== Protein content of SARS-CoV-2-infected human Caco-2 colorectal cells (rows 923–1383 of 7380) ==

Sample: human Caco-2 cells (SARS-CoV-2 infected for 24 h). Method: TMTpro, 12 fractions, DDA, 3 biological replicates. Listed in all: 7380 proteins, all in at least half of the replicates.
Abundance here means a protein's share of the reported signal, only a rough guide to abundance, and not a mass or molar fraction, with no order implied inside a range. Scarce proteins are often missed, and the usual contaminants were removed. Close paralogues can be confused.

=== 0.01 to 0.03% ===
7a (ORF7a protein) [P0DTC7] from Severe acute respiratory syndrome coronavirus 2
ABCF2 (ATP-binding cassette sub-family F member 2) [Q9UG63]
ACAA1 (3-ketoacyl-CoA thiolase, peroxisomal) [P09110]
ACOT1 (Acyl-coenzyme A thioesterase 1) [Q86TX2]
ACOT13 (Acyl-coenzyme A thioesterase 13) [Q9NPJ3]
ACOT7 (Cytosolic acyl coenzyme A thioester hydrolase) [O00154]
ACOT9 (Acyl-coenzyme A thioesterase 9, mitochondrial) [Q9Y305]
ACSL5 (Long-chain-fatty-acid--CoA ligase 5) [Q9ULC5]
ACSS1 (Acetyl-coenzyme A synthetase 2-like, mitochondrial) [Q9NUB1]
ADD3 (Gamma-adducin) [Q9UEY8]
ADNP (Activity-dependent neuroprotector homeobox protein) [Q9H2P0]
AGL (Glycogen debranching enzyme) [P35573]
AGRN (Agrin) [O00468]
AHCTF1 (Protein ELYS) [Q8WYP5]
AKR1B1 (Aldo-keto reductase family 1 member B1) [P15121]
ALDH16A1 (Aldehyde dehydrogenase family 16 member A1) [Q8IZ83]
ALDH1B1 (Aldehyde dehydrogenase X, mitochondrial) [P30837]
ALDH6A1 (Methylmalonate-semialdehyde/malonate-semialdehyde dehydrogenase [acylating], mitochondrial) [Q02252]
ALYREF (THO complex subunit 4) [Q86V81]
ANO6 (Anoctamin-6) [Q4KMQ2]
AP2A2 (AP-2 complex subunit alpha-2) [O94973]
APEH (Acylamino-acid-releasing enzyme) [P13798]
ARF4 (ADP-ribosylation factor 4) [P18085]
ARFGAP3 (ADP-ribosylation factor GTPase-activating protein 3) [Q9NP61]
ARHGAP1 (Rho GTPase-activating protein 1) [Q07960]
ARID3A (AT-rich interactive domain-containing protein 3A) [Q99856]
ARMT1 (Damage-control phosphatase ARMT1) [Q9H993]
ARPC1A (Actin-related protein 2/3 complex subunit 1A) [Q92747]
ARPC5 (Actin-related protein 2/3 complex subunit 5) [O15511]
ARPC5L (Actin-related protein 2/3 complex subunit 5-like protein) [Q9BPX5]
ARRB1 (Beta-arrestin-1) [P49407]
ASNS (Asparagine synthetase [glutamine-hydrolyzing]) [P08243]
ATP5F1D (ATP synthase F(1) complex subunit delta, mitochondrial) [P30049]
ATP5IF1 (ATPase inhibitor, mitochondrial) [Q9UII2]
ATP5MG (ATP synthase F(0) complex subunit g, mitochondrial) [O75964]
ATP6V1C1 (V-type proton ATPase subunit C 1) [P21283]
BAG2 (BAG family molecular chaperone regulator 2) [O95816]
BAG6 (Large proline-rich protein BAG6) [P46379]
BAIAP2 (BAR/IMD domain-containing adapter protein 2) [Q9UQB8]
BASP1 (Brain acid soluble protein 1) [P80723]
BAZ1B (Tyrosine-protein kinase BAZ1B) [Q9UIG0]
BCAT2 (Branched-chain-amino-acid aminotransferase, mitochondrial) [O15382]
BPNT1 (3'(2'),5'-bisphosphate nucleotidase 1) [O95861]
BRIX1 (Ribosome biogenesis protein BRX1 homolog) [Q8TDN6]
BTF3 (Transcription factor BTF3) [P20290]
BZW2 (eIF5-mimic protein 1) [Q9Y6E2]
C1QBP (Complement component 1 Q subcomponent-binding protein, mitochondrial) [Q07021]
CADM1 (Cell adhesion molecule 1) [Q9BY67]
CAPNS1 (Calpain small subunit 1) [P04632]
CAPZA1 (F-actin-capping protein subunit alpha-1) [P52907]
CAPZA2 (F-actin-capping protein subunit alpha-2) [P47755]
CBR1 (Carbonyl reductase [NADPH] 1) [P16152]
CD9 (CD9 antigen) [P21926]
CHCHD3 (MICOS complex subunit MIC19) [Q9NX63]
CHERP (Calcium homeostasis endoplasmic reticulum protein) [Q8IWX8]
CHMP2B (Charged multivesicular body protein 2b) [Q9UQN3]
CIAPIN1 (Anamorsin) [Q6FI81]
CISD2 (CDGSH iron-sulfur domain-containing protein 2) [Q8N5K1]
CLIC4 (Chloride intracellular channel protein 4) [Q9Y696]
CLPB (Mitochondrial disaggregase) [Q9H078]
CLPX (ATP-dependent clpX-like chaperone, mitochondrial) [O76031]
CLTB (Clathrin light chain B) [P09497]
CMAS (N-acylneuraminate cytidylyltransferase) [Q8NFW8]
CNBP (CCHC-type zinc finger nucleic acid binding protein) [P62633]
CNDP2 (Cytosolic non-specific dipeptidase) [Q96KP4]
COMT (Catechol O-methyltransferase) [P21964]
COPE (Coatomer subunit epsilon) [O14579]
COPS6 (COP9 signalosome complex subunit 6) [Q7L5N1]
COX5B (Cytochrome c oxidase subunit 5B, mitochondrial) [P10606]
COX6C (Cytochrome c oxidase subunit 6C) [P09669]
CPD (Carboxypeptidase D) [O75976]
CRABP1 (Cellular retinoic acid-binding protein 1) [P29762]
CRABP2 (Cellular retinoic acid-binding protein 2) [P29373]
CRYZ (Quinone oxidoreductase) [Q08257]
CSNK2A1 (Casein kinase II subunit alpha) [P68400]
CSRP1 (Cysteine and glycine-rich protein 1) [P21291]
CSTF1 (Cleavage stimulation factor subunit 1) [Q05048]
CSTF3 (Cleavage stimulation factor subunit 3) [Q12996]
CTNNBL1 (Beta-catenin-like protein 1) [Q8WYA6]
CTPS1 (CTP synthase 1) [P17812]
CTR9 (RNA polymerase-associated protein CTR9 homolog) [Q6PD62]
CTSB (Cathepsin B) [P07858]
CUL2 (Cullin-2) [Q13617]
CUL4B (Cullin-4B) [Q13620]
CUL5 (Cullin-5) [Q93034]
CYC1 (Cytochrome c1, heme protein, mitochondrial) [P08574]
CYCS (Cytochrome c) [P99999]
CYFIP1 (Cytoplasmic FMR1-interacting protein 1) [Q7L576]
CYP51A1 (Lanosterol 14-alpha demethylase) [Q16850]
DARS2 (Aspartate--tRNA ligase, mitochondrial) [Q6PI48]
DBNL (Drebrin-like protein) [Q9UJU6]
DCTN1 (Dynactin subunit 1) [Q14203]
DCTN2 (Dynactin subunit 2) [Q13561]
DDAH1 (N(G),N(G)-dimethylarginine dimethylaminohydrolase 1) [O94760]
DDT (D-dopachrome decarboxylase) [P30046]
DDX10 (Probable ATP-dependent RNA helicase DDX10) [Q13206]
DDX19A (ATP-dependent RNA helicase DDX19A) [Q9NUU7]
DDX23 (Probable ATP-dependent RNA helicase DDX23) [Q9BUQ8]
DDX42 (ATP-dependent RNA helicase DDX42) [Q86XP3]
DDX47 (Probable ATP-dependent RNA helicase DDX47) [Q9H0S4]
DDX50 (ATP-dependent RNA helicase DDX50) [Q9BQ39]
DDX54 (ATP-dependent RNA helicase DDX54) [Q8TDD1]
DECR1 (2,4-dienoyl-CoA reductase [(3E)-enoyl-CoA-producing], mitochondrial) [Q16698]
DENR (Density-regulated protein) [O43583]
DHCR7 (7-dehydrocholesterol reductase) [Q9UBM7]
DHX29 (ATP-dependent RNA helicase DHX29) [Q7Z478]
DHX30 (ATP-dependent RNA helicase DHX30) [Q7L2E3]
DHX36 (ATP-dependent DNA/RNA helicase DHX36) [Q9H2U1]
DIDO1 (Death-inducer obliterator 1) [Q9BTC0]
DLST (Dihydrolipoyllysine-residue succinyltransferase component of 2-oxoglutarate dehydrogenase complex, mitochondrial) [P36957]
DNAJB1 (DnaJ homolog subfamily B member 1) [P25685]
DNAJB11 (DnaJ homolog subfamily B member 11) [Q9UBS4]
DNAJC3 (DnaJ homolog subfamily C member 3) [Q13217]
DOCK9 (Dedicator of cytokinesis protein 9) [Q9BZ29]
DRG1 (Developmentally-regulated GTP-binding protein 1) [Q9Y295]
DUT (Deoxyuridine 5'-triphosphate nucleotidohydrolase, mitochondrial) [P33316]
DYNC1LI2 (Cytoplasmic dynein 1 light intermediate chain 2) [O43237]
DYNLL1 (Dynein light chain 1, cytoplasmic) [P63167]
ECE1 (Endothelin-converting enzyme 1) [P42892]
ECH1 (Delta(3,5)-Delta(2,4)-dienoyl-CoA isomerase, mitochondrial) [Q13011]
ECI1 (Enoyl-CoA delta isomerase 1, mitochondrial) [P42126]
ECPAS (Proteasome adapter and scaffold protein ECM29) [Q5VYK3]
EHD4 (EH domain-containing protein 4) [Q9H223]
EHHADH (Peroxisomal bifunctional enzyme) [Q08426]
EIF2AK2 (Interferon-induced, double-stranded RNA-activated protein kinase) [P19525]
EIF3F (Eukaryotic translation initiation factor 3 subunit F) [O00303]
EIF3M (Eukaryotic translation initiation factor 3 subunit M) [Q7L2H7]
EIF4E (Eukaryotic translation initiation factor 4E) [P06730]
EIF4H (Eukaryotic translation initiation factor 4H) [Q15056]
ELOB (Elongin-B) [Q15370]
ELOC (Elongin-C) [Q15369]
ENAH (Protein enabled homolog) [Q8N8S7]
EPHX1 (Epoxide hydrolase 1) [P07099]
EPS8L2 (Epidermal growth factor receptor kinase substrate 8-like protein 2) [Q9H6S3]
ERAP1 (Endoplasmic reticulum aminopeptidase 1) [Q9NZ08]
ERGIC1 (Endoplasmic reticulum-Golgi intermediate compartment protein 1) [Q969X5]
ESD (S-formylglutathione hydrolase) [P10768]
ESYT2 (Extended synaptotagmin-2) [A0FGR8]
EXOSC10 (Exosome complex component 10) [Q01780]
F11R (Junctional adhesion molecule A) [Q9Y624]
FAM3C (Protein FAM3C) [Q92520]
FAM50A (Protein FAM50A) [Q14320]
FANCI (Fanconi anemia group I protein) [Q9NVI1]
FARSA (Phenylalanine--tRNA ligase alpha subunit) [Q9Y285]
FERMT2 (Fermitin family homolog 2) [Q96AC1]
FKBP5 (Peptidyl-prolyl cis-trans isomerase FKBP5) [Q13451]
FLII (Protein flightless-1 homolog) [Q13045]
FLOT2 (Flotillin-2) [Q14254]
FXR1 (RNA-binding protein FXR1) [P51114]
GBA1 (Lysosomal acid glucosylceramidase) [P04062]
GBF1 (Golgi-specific brefeldin A-resistance guanine nucleotide exchange factor 1) [Q92538]
GEMIN5 (Gem-associated protein 5) [Q8TEQ6]
GLB1 (Beta-galactosidase) [P16278]
GNAS (Guanine nucleotide-binding protein G(s) subunit alpha isoforms short) [P63092]
GNL2 (Nucleolar GTP-binding protein 2) [Q13823]
GNL3 (Guanine nucleotide-binding protein-like 3) [Q9BVP2]
GNPDA1 (Glucosamine-6-phosphate deaminase 1) [P46926]
GPS1 (COP9 signalosome complex subunit 1) [Q13098]
GRB2 (Growth factor receptor-bound protein 2) [P62993]
GRB7 (Growth factor receptor-bound protein 7) [Q14451]
GRPEL1 (GrpE protein homolog 1, mitochondrial) [Q9HAV7]
GSN (Gelsolin) [P06396]
GSPT1 (Eukaryotic peptide chain release factor GTP-binding subunit ERF3A) [P15170]
GSTM3 (Glutathione S-transferase Mu 3) [P21266]
H2BC26 (Histone H2B type 3-B) [Q8N257]
H3C15 (Histone H3.2) [Q71DI3]
HACD3 (Very-long-chain (3R)-3-hydroxyacyl-CoA dehydratase 3) [Q9P035]
HARS1 (Histidine--tRNA ligase, cytoplasmic) [P12081]
HDAC2 (Histone deacetylase 2) [Q92769]
HGS (Hepatocyte growth factor-regulated tyrosine kinase substrate) [O14964]
HIBCH (3-hydroxyisobutyryl-CoA hydrolase, mitochondrial) [Q6NVY1]
HK2 (Hexokinase-2) [P52789]
HKDC1 (Hexokinase HKDC1) [Q2TB90]
HMGA1 (High mobility group protein HMG-I/HMG-Y) [P17096]
HMGN1 (Non-histone chromosomal protein HMG-14) [P05114]
HMGN2 (Non-histone chromosomal protein HMG-17) [P05204]
HPRT1 (Hypoxanthine-guanine phosphoribosyltransferase) [P00492]
HSD17B11 (Estradiol 17-beta-dehydrogenase 11) [Q8NBQ5]
HSPB1 (Heat shock protein beta-1) [P04792]
HSPG2 (Basement membrane-specific heparan sulfate proteoglycan core protein) [P98160]
IFIT1 (Antiviral innate immune response effector IFIT1) [P09914]
IK (Protein Red) [Q13123]
IPO4 (Importin-4) [Q8TEX9]
ISOC1 (Isochorismatase domain-containing protein 1) [Q96CN7]
IST1 (IST1 homolog) [P53990]
ITGA2 (Integrin alpha-2) [P17301]
ITGB4 (Integrin beta-4) [P16144]
KDM3B (Lysine-specific demethylase 3B) [Q7LBC6]
KIF23 (Kinesin-like protein KIF23) [Q02241]
KIFBP (KIF-binding protein) [Q96EK5]
LAMA3 (Laminin subunit alpha-3) [Q16787]
LAMB3 (Laminin subunit beta-3) [Q13751]
LAMP1 (Lysosome-associated membrane glycoprotein 1) [P11279]
LETM1 (Mitochondrial proton/calcium exchanger protein) [O95202]
LIN7C (Protein lin-7 homolog C) [Q9NUP9]
LRBA (Lipopolysaccharide-responsive and beige-like anchor protein) [P50851]
LRP2 (Low-density lipoprotein receptor-related protein 2) [P98164]
LRRC47 (Leucine-rich repeat-containing protein 47) [Q8N1G4]
LSS (Lanosterol synthase) [P48449]
LUC7L2 (Putative RNA-binding protein Luc7-like 2) [Q9Y383]
LUC7L3 (Luc7-like protein 3) [O95232]
M (Membrane protein) [P0DTC5] from Severe acute respiratory syndrome coronavirus 2
MAGED2 (Melanoma-associated antigen D2) [Q9UNF1]
MAGOH (Protein mago nashi homolog) [P61326]
MAIP1 (m-AAA protease-interacting protein 1, mitochondrial) [Q8WWC4]
MAN2A1 (Alpha-mannosidase 2) [Q16706]
MAPK1 (Mitogen-activated protein kinase 1) [P28482]
MARCKS (Myristoylated alanine-rich C-kinase substrate) [P29966]
MCTS1 (Malignant T-cell-amplified sequence 1) [Q9ULC4]
MCU (Calcium uniporter protein, mitochondrial) [Q8NE86]
MDN1 (Midasin) [Q9NU22]
METAP1 (Methionine aminopeptidase 1) [P53582]
METAP2 (Methionine aminopeptidase 2) [P50579]
MIX23 (Protein MIX23) [Q4VC31]
MOGS (Mannosyl-oligosaccharide glucosidase) [Q13724]
MPST (3-mercaptopyruvate sulfurtransferase) [P25325]
MRE11 (Double-strand break repair protein MRE11) [P49959]
MRPL1 (Large ribosomal subunit protein uL1m) [Q9BYD6]
MRPL44 (Large ribosomal subunit protein mL44) [Q9H9J2]
MRPL45 (Large ribosomal subunit protein mL45) [Q9BRJ2]
MRPS27 (Small ribosomal subunit protein mS27) [Q92552]
MRTO4 (mRNA turnover protein 4 homolog) [Q9UKD2]
MTA2 (Metastasis-associated protein MTA2) [O94776]
MTDH (Protein LYRIC) [Q86UE4]
MVD (Diphosphomevalonate decarboxylase) [P53602]
MVP (Major vault protein) [Q14764]
NANS (N-acetylneuraminate-9-phosphate synthase) [Q9NR45]
NAP1L1 (Nucleosome assembly protein 1-like 1) [P55209]
NAP1L4 (Nucleosome assembly protein 1-like 4) [Q99733]
NAPA (Alpha-soluble NSF attachment protein) [P54920]
NDUFA4 (Cytochrome c oxidase subunit NDUFA4) [O00483]
NDUFA9 (NADH dehydrogenase [ubiquinone] 1 alpha subcomplex subunit 9, mitochondrial) [Q16795]
NDUFV1 (NADH dehydrogenase [ubiquinone] flavoprotein 1, mitochondrial) [P49821]
NFS1 (Cysteine desulfurase) [Q9Y697]
NIBAN2 (Protein Niban 2) [Q96TA1]
NIPSNAP1 (Protein NipSnap homolog 1) [Q9BPW8]
NIT2 (Omega-amidase NIT2) [Q9NQR4]
NMD3 (60S ribosomal export protein NMD3) [Q96D46]
NMT1 (Glycylpeptide N-tetradecanoyltransferase 1) [P30419]
NPLOC4 (Nuclear protein localization protein 4 homolog) [Q8TAT6]
NSDHL (Sterol-4-alpha-carboxylate 3-dehydrogenase, decarboxylating) [Q15738]
NT5DC1 (5'-nucleotidase domain-containing protein 1) [Q5TFE4]
NUCKS1 (Nuclear ubiquitous casein and cyclin-dependent kinase substrate 1) [Q9H1E3]
NUDT21 (Cleavage and polyadenylation specificity factor subunit 5) [O43809]
NUFIP2 (FMR1-interacting protein NUFIP2) [Q7Z417]
NUP107 (Nuclear pore complex protein Nup107) [P57740]
NUP153 (Nuclear pore complex protein Nup153) [P49790]
NUP155 (Nuclear pore complex protein Nup155) [O75694]
NUP160 (Nuclear pore complex protein Nup160) [Q12769]
NUP210 (Nuclear pore membrane glycoprotein 210) [Q8TEM1]
NUP50 (Nuclear pore complex protein Nup50) [Q9UKX7]
NUP85 (Nuclear pore complex protein Nup85) [Q9BW27]
OGDH (2-oxoglutarate dehydrogenase complex component E1) [Q02218]
OGT (UDP-N-acetylglucosamine--peptide N-acetylglucosaminyltransferase 110 kDa subunit) [O15294]
OPA1 (Dynamin-like GTPase OPA1, mitochondrial) [O60313]
OTUB1 (Ubiquitin thioesterase OTUB1) [Q96FW1]
P4HA1 (Prolyl 4-hydroxylase subunit alpha-1) [P13674]
PABPC4 (Polyadenylate-binding protein 4) [Q13310]
PAFAH1B3 (Platelet-activating factor acetylhydrolase IB subunit alpha1) [Q15102]
PALM2AKAP2 (PALM2-AKAP2 fusion protein) [Q9Y2D5]
PARP14 (Protein mono-ADP-ribosyltransferase PARP14) [Q460N5]
PC (Pyruvate carboxylase, mitochondrial) [P11498]
PCBD1 (Pterin-4-alpha-carbinolamine dehydratase) [P61457]
PCBP2 (Poly(rC)-binding protein 2) [Q15366]
PCNP (PEST proteolytic signal-containing nuclear protein) [Q8WW12]
PDAP1 (28 kDa heat- and acid-stable phosphoprotein) [Q13442]
PDXDC1 (Pyridoxal-dependent decarboxylase domain-containing protein 1) [Q6P996]
PEG10 (Retrotransposon-derived protein PEG10) [Q86TG7]
PFDN2 (Prefoldin subunit 2) [Q9UHV9]
PGAM5 (Serine/threonine-protein phosphatase PGAM5, mitochondrial) [Q96HS1]
PGP (Glycerol-3-phosphate phosphatase) [A6NDG6]
PGRMC1 (Membrane-associated progesterone receptor component 1) [O00264]
PHF5A (PHD finger-like domain-containing protein 5A) [Q7RTV0]
PIGT (GPI-anchor transamidase component PIGT) [Q969N2]
PIP4K2C (Phosphatidylinositol 5-phosphate 4-kinase type-2 gamma) [Q8TBX8]
PITPNB (Phosphatidylinositol transfer protein beta isoform) [P48739]
PLSCR1 (Phospholipid scramblase 1) [O15162]
PMPCA (Mitochondrial-processing peptidase subunit alpha) [Q10713]
PMPCB (Mitochondrial-processing peptidase subunit beta) [O75439]
POLDIP3 (Polymerase delta-interacting protein 3) [Q9BY77]
POLR1A (DNA-directed RNA polymerase I subunit RPA1) [O95602]
POLR2A (DNA-directed RNA polymerase II subunit RPB1) [P24928]
PPIF (Peptidyl-prolyl cis-trans isomerase F, mitochondrial) [P30405]
PPIL1 (Peptidyl-prolyl cis-trans isomerase-like 1) [Q9Y3C6]
PPME1 (Protein phosphatase methylesterase 1) [Q9Y570]
PPP2R1B (Serine/threonine-protein phosphatase 2A 65 kDa regulatory subunit A beta isoform) [P30154]
PPP5C (Serine/threonine-protein phosphatase 5) [P53041]
PPP6C (Serine/threonine-protein phosphatase 6 catalytic subunit) [O00743]
PREP (Prolyl endopeptidase) [P48147]
PRKAR2A (cAMP-dependent protein kinase type II-alpha regulatory subunit) [P13861]
PRMT5 (Protein arginine N-methyltransferase 5) [O14744]
PRPF3 (U4/U6 small nuclear ribonucleoprotein Prp3) [O43395]
PRPF4 (U4/U6 small nuclear ribonucleoprotein Prp4) [O43172]
PRRC1 (Protein PRRC1) [Q96M27]
PRXL2A (Peroxiredoxin-like 2A) [Q9BRX8]
PSMA5 (Proteasome subunit alpha type-5) [P28066]
PSMB2 (Proteasome subunit beta type-2) [P49721]
PSMB3 (Proteasome subunit beta type-3) [P49720]
PSMB4 (Proteasome subunit beta type-4) [P28070]
PSMB5 (Proteasome subunit beta type-5) [P28074]
PSMB6 (Proteasome subunit beta type-6) [P28072]
PSMB7 (Proteasome subunit beta type-7) [Q99436]
PSMD14 (26S proteasome non-ATPase regulatory subunit 14) [O00487]
PSMD5 (26S proteasome non-ATPase regulatory subunit 5) [Q16401]
PSMD8 (26S proteasome non-ATPase regulatory subunit 8) [P48556]
PSME3 (Proteasome activator complex subunit 3) [P61289]
PTGES3 (Prostaglandin E synthase 3) [Q15185]
PTK7 (Inactive tyrosine-protein kinase 7) [Q13308]
PTMS (Parathymosin) [P20962]
PUM3 (Pumilio homolog 3) [Q15397]
RAB13 (Ras-related protein Rab-13) [P51153]
RAB1B (Ras-related protein Rab-1B) [Q9H0U4]
RAB2A (Ras-related protein Rab-2A) [P61019]
RAB3GAP2 (Rab3 GTPase-activating protein non-catalytic subunit) [Q9H2M9]
RAB5C (Ras-related protein Rab-5C) [P51148]
RAB6A (Ras-related protein Rab-6A) [P20340]
RAC1 (Ras-related C3 botulinum toxin substrate 1) [P63000]
RALA (Ras-related protein Ral-A) [P11233]
RALB (Ras-related protein Ral-B) [P11234]
RBM12 (RNA-binding protein 12) [Q9NTZ6]
RBM17 (Splicing factor 45) [Q96I25]
RBM22 (Pre-mRNA-splicing factor RBM22) [Q9NW64]
RBM28 (RNA-binding protein 28) [Q9NW13]
RBM3 (RNA-binding protein 3) [P98179]
REXO2 (Oligoribonuclease, mitochondrial) [Q9Y3B8]
RFC3 (Replication factor C subunit 3) [P40938]
RFC4 (Replication factor C subunit 4) [P35249]
RHOA (Transforming protein RhoA) [P61586]
RIC8A (Chaperone Ric-8A) [Q9NPQ8]
RIF1 (Telomere-associated protein RIF1) [Q5UIP0]
RNF213 (E3 ubiquitin-protein ligase RNF213) [Q63HN8]
RNPEP (Aminopeptidase B) [Q9H4A4]
RO60 (RNA-binding protein RO60) [P10155]
RPA2 (Replication protein A 32 kDa subunit) [P15927]
RPAP3 (RNA polymerase II-associated protein 3) [Q9H6T3]
RPL29 (Large ribosomal subunit protein eL29) [P47914]
RPL36 (Large ribosomal subunit protein eL36) [Q9Y3U8]
RPL37A (Large ribosomal subunit protein eL43) [P61513]
RPLP1 (Large ribosomal subunit protein P1) [P05386]
RPRD1B (Regulation of nuclear pre-mRNA domain-containing protein 1B) [Q9NQG5]
RPS21 (Small ribosomal subunit protein eS21) [P63220]
RPS28 (Small ribosomal subunit protein eS28) [P62857]
RRP1 (Ribosomal RNA processing protein 1 homolog A) [P56182]
RRP1B (Ribosomal RNA processing protein 1 homolog B) [Q14684]
RSF1 (Remodeling and spacing factor 1) [Q96T23]
S100A11 (Protein S100-A11) [P31949]
S100A6 (Protein S100-A6) [P06703]
SACM1L (Phosphatidylinositol-3-phosphatase SAC1) [Q9NTJ5]
SAP18 (Histone deacetylase complex subunit SAP18) [O00422]
SAR1A (Small COPII coat GTPase SAR1A) [Q9NR31]
SARS1 (Serine--tRNA ligase, cytoplasmic) [P49591]
SART1 (U4/U6.U5 tri-snRNP-associated protein 1) [O43290]
SCARB2 (Lysosome membrane protein 2) [Q14108]
SCFD1 (Sec1 family domain-containing protein 1) [Q8WVM8]
SCRN1 (Secernin-1) [Q12765]
SDHB (Succinate dehydrogenase [ubiquinone] iron-sulfur subunit, mitochondrial) [P21912]
SEC22B (Vesicle-trafficking protein SEC22b) [O75396]
SEC23B (Protein transport protein Sec23B) [Q15437]
SEC23IP (SEC23-interacting protein) [Q9Y6Y8]
SEC63 (Translocation protein SEC63 homolog) [Q9UGP8]
SEPTIN2 (Septin-2) [Q15019]
SF1 (Splicing factor 1) [Q15637]
SF3A2 (Splicing factor 3A subunit 2) [Q15428]
SH3BGRL3 (SH3 domain-binding glutamic acid-rich-like protein 3) [Q9H299]
SHTN1 (Shootin-1) [A0MZ66]
SKP1 (S-phase kinase-associated protein 1) [P63208]
SLC25A11 (Mitochondrial 2-oxoglutarate/malate carrier protein) [Q02978]
SLC25A6 (ADP/ATP translocase 3) [P12236]
SLC2A1 (Solute carrier family 2, facilitated glucose transporter member 1) [P11166]
SLTM (SAFB-like transcription modulator) [Q9NWH9]
SMARCA4 (SWI/SNF-related matrix-associated actin-dependent regulator of chromatin subfamily A member 4) [P51532]
SMARCC1 (SWI/SNF complex subunit SMARCC1) [Q92922]
SMARCC2 (SWI/SNF complex subunit SMARCC2) [Q8TAQ2]
SNAP23 (Synaptosomal-associated protein 23) [O00161]
SNRPA (U1 small nuclear ribonucleoprotein A) [P09012]
SNRPA1 (U2 small nuclear ribonucleoprotein A') [P09661]
SNRPB (Small nuclear ribonucleoprotein-associated proteins B and B') [P14678]
SNRPD1 (Small nuclear ribonucleoprotein Sm D1) [P62314]
SNRPD3 (Small nuclear ribonucleoprotein Sm D3) [P62318]
SNU13 (NHP2-like protein 1) [P55769]
SNW1 (SNW domain-containing protein 1) [Q13573]
SNX5 (Sorting nexin-5) [Q9Y5X3]
SNX6 (Sorting nexin-6) [Q9UNH7]
SON (Protein SON) [P18583]
SPATS2L (SPATS2-like protein) [Q9NUQ6]
SPCS2 (Signal peptidase complex subunit 2) [Q15005]
SPR (Sepiapterin reductase) [P35270]
SPTLC1 (Serine palmitoyltransferase 1) [O15269]
SRP54 (Signal recognition particle subunit SRP54) [P61011]
SRP68 (Signal recognition particle subunit SRP68) [Q9UHB9]
SRRM2 (Serine/arginine repetitive matrix protein 2) [Q9UQ35]
SRSF9 (Serine/arginine-rich splicing factor 9) [Q13242]
STT3B (Dolichyl-diphosphooligosaccharide--protein glycosyltransferase subunit STT3B) [Q8TCJ2]
STXBP2 (Syntaxin-binding protein 2) [Q15833]
SUCLG1 (Succinate--CoA ligase [ADP/GDP-forming] subunit alpha, mitochondrial) [P53597]
SUMO1 (Small ubiquitin-related modifier 1) [P63165]
SWAP70 (Switch-associated protein 70) [Q9UH65]
SYAP1 (Synapse-associated protein 1) [Q96A49]
TARDBP (TAR DNA-binding protein 43) [Q13148]
TBL2 (Transducin beta-like protein 2) [Q9Y4P3]
TCAF1 (TRPM8 channel-associated factor 1) [Q9Y4C2]
TES (Testin) [Q9UGI8]
TFG (Protein TFG) [Q92734]
THOC1 (THO complex subunit 1) [Q96FV9]
THOC2 (THO complex subunit 2) [Q8NI27]
THOP1 (Thimet oligopeptidase) [P52888]
THRAP3 (Thyroid hormone receptor-associated protein 3) [Q9Y2W1]
THYN1 (Thymocyte nuclear protein 1) [Q9P016]
TJP2 (Tight junction protein 2) [Q9UDY2]
TM9SF2 (Transmembrane 9 superfamily member 2) [Q99805]
TMA7 (Translation machinery-associated protein 7) [Q9Y2S6]
TMED2 (Transmembrane emp24 domain-containing protein 2) [Q15363]
TMED7 (Transmembrane emp24 domain-containing protein 7) [Q9Y3B3]
TMED9 (Transmembrane emp24 domain-containing protein 9) [Q9BVK6]
TMEM214 (Transmembrane protein 214) [Q6NUQ4]
TMEM33 (Transmembrane protein 33) [P57088]
TMX1 (Thioredoxin-related transmembrane protein 1) [Q9H3N1]
TNKS1BP1 (182 kDa tankyrase-1-binding protein) [Q9C0C2]
TP53BP1 (TP53-binding protein 1) [Q12888]
TPD52 (Tumor protein D52) [P55327]
TPM1 (Tropomyosin alpha-1 chain) [P09493]
TPX2 (Targeting protein for Xklp2) [Q9ULW0]
TSFM (Elongation factor Ts, mitochondrial) [P43897]
TSN (Translin) [Q15631]
TSR1 (Pre-rRNA-processing protein TSR1 homolog) [Q2NL82]
TUBA4A (Tubulin alpha-4A chain) [P68366]
TXLNA (Alpha-taxilin) [P40222]
TXNL1 (Thioredoxin-like protein 1) [O43396]
U2AF1 (Splicing factor U2AF 35 kDa subunit) [Q01081]
UBE2I (SUMO-conjugating enzyme UBC9) [P63279]
UBE2K (Ubiquitin-conjugating enzyme E2 K) [P61086]
UBE2M (NEDD8-conjugating enzyme Ubc12) [P61081]
UBE2N (Ubiquitin-conjugating enzyme E2 N) [P61088]
UBE4A (Ubiquitin conjugation factor E4 A) [Q14139]
UBTF (Nucleolar transcription factor 1) [P17480]
UCHL3 (Ubiquitin carboxyl-terminal hydrolase isozyme L3) [P15374]
UFM1 (Ubiquitin-fold modifier 1) [P61960]
UGT1A6 (UDP-glucuronosyltransferase 1A6) [P19224]
UTP14A (U3 small nucleolar RNA-associated protein 14 homolog A) [Q9BVJ6]
UTP20 (Small subunit processome component 20 homolog) [O75691]
VASP (Vasodilator-stimulated phosphoprotein) [P50552]
VBP1 (Prefoldin subunit 3) [P61758]
VPS13C (Intermembrane lipid transfer protein VPS13C) [Q709C8]
VPS26A (Vacuolar protein sorting-associated protein 26A) [O75436]
VPS29 (Vacuolar protein sorting-associated protein 29) [Q9UBQ0]
WARS1 (Tryptophan--tRNA ligase, cytoplasmic) [P23381]
WBP11 (WW domain-binding protein 11) [Q9Y2W2]
WDR12 (Ribosome biogenesis protein WDR12) [Q9GZL7]
WDR36 (WD repeat-containing protein 36) [Q8NI36]
XPO7 (Exportin-7) [Q9UIA9]
XPOT (Exportin-T) [O43592]
XRCC1 (DNA repair protein XRCC1) [P18887]
YARS2 (Tyrosine--tRNA ligase, mitochondrial) [Q9Y2Z4]
YLPM1 (YLP motif-containing protein 1) [P49750]
ZC3H18 (Zinc finger CCCH domain-containing protein 18) [Q86VM9]
ZC3HAV1 (Zinc finger CCCH-type antiviral protein 1) [Q7Z2W4]
ZFR (Zinc finger RNA-binding protein) [Q96KR1]
ZMPSTE24 (CAAX prenyl protease 1 homolog) [O75844]
ZNF638 (Zinc finger protein 638) [Q14966]
ZW10 (Centromere/kinetochore protein zw10 homolog) [O43264]
ZYX (Zyxin) [Q15942]